Title: IGHV3-64D Immunoglobulin heavy variable 3-64D in Homo sapiens

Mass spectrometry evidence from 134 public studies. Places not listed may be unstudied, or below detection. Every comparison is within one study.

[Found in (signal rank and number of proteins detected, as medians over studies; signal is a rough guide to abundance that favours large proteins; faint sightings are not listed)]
• drain fluid [#110 of 1500 (1 study)]
• follicular fluid [#86 of 590 (2 studies, 39 to 130)]
• surgical drain fluid [#160 of 1700 (1 study)]
• tear fluid [#330 of 2700 (6 studies, 98 to 1600)]
• synovial fluid [#150 of 490 (1 study)]
• blood serum [#130 of 380 (18 studies, middle half 120 to 150)]
• blood plasma [#140 of 360 (46 studies, middle half 120 to 180)]
• bile [#380 of 2000 (2 studies, 350 to 420)]
• saliva [#250 of 770 (3 studies, 230 to 460)]
• dermal interstitial fluid [#380 of 1300 (1 study)]
• carotid atherosclerotic plaque [#730 of 4400 (1 study)]
• cerebrospinal fluid [#390 of 1200 (8 studies, middle half 300 to 470)]
• aortic valve [#700 of 3800 (1 study)]
• feces [#280 of 610 (1 study)]
• aqueous humor [#330 of 740 (4 studies, 250 to 390)]
• sputum [#660 of 2600 (1 study)]
• skull [#790 of 3300 (1 study)]
• lymph node perfusate [#560 of 1500 (1 study)]
• urine [#700 of 2200 (3 studies, 310 to 1000)]
• thoracic aorta [#1300 of 6800 (1 study)]
• wound fluid [#450 of 750 (1 study)]
• skin [#1200 of 5200 (3 studies, 970 to 2300)]
• pancreatic stroma [#1300 of 5300 (1 study)]
• gingival crevicular fluid [#580 of 880 (1 study)]
• meninges [#1300 of 3100 (1 study)]
• sonicate fluid [#1400 of 2700 (1 study)]
• exocrine pancreas parenchyma [#2100 of 5900 (1 study)]
• lung [#2600 of 8800 (3 studies, 2600 to 5100)]
• head and neck squamous cell carcinoma tumor [#2800 of 9200 (1 study)]
• myocardium [#2500 of 6000 (1 study)]
• uterine fluid [#1600 of 2400 (1 study)]
• liver metastasis [#3000 of 7000 (1 study)]
• colorectal tumor [#3200 of 8000 (2 studies, 2800 to 3600)]
• left ventricle [#2900 of 5800 (2 studies, 2700 to 3100)]
• ovarian tumor [#4500 of 8900 (1 study)]
• metastatic pancreatic ductal adenocarcinoma tumor [#4100 of 7000 (1 study)]
• anterior lens capsule [#3700 of 5500 (1 study)]
• jejunal mucosa [#4400 of 6400 (1 study)]

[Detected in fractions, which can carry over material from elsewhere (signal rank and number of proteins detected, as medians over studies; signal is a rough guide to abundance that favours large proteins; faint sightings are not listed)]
• blood plasma, extracellular vesicles [#130 of 740 (5 studies, 43 to 170)]
• saliva, extracellular vesicles [#250 of 1100 (1 study)]
• urine, extracellular vesicles [#390 of 2800 (2 studies, 290 to 490)]
• blood plasma, depleted of abundant proteins [#540 of 3500 (2 studies, 190 to 900)]

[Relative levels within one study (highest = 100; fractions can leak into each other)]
• fractions of blood plasma: whole 100, extracellular vesicles 40, depleted of abundant proteins 1

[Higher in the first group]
• non-peripartum cardiomyopathy vs healthy donors [left ventricular myocardium of adult women]: 1.7× (n=4)
• 2 days after wounding vs 1 day after wounding [full-thickness skin biopsies from leg wounds of healthy older adults]: 1.4× (n=14)
• 7 days after wounding vs 1 day after wounding [full-thickness skin biopsies from leg wounds of healthy older adults]: 1.4× (n=14)
• reconditioning with whole blood vs decellularized [tissue-engineered human veins]: 4.3× (n=15)

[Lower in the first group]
• 7 days storage vs immediate processing, citrate tube [large extracellular vesicles isolated from blood plasma of healthy adults]: 7.5× (n=3)
• future preeclampsia vs uncomplicated pregnancy [serum from women in the first trimester of pregnancy]: 2.6× (n=30)
• large cell neuroendocrine carcinoma vs adenocarcinoma [early-stage non-small cell lung cancer tumours]: 1.3× (n=10)

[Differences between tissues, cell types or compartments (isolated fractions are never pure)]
• extracellular vesicles vs neat plasma [Homo sapiens blood plasma]: 5.1× higher (n=2, technical repeats)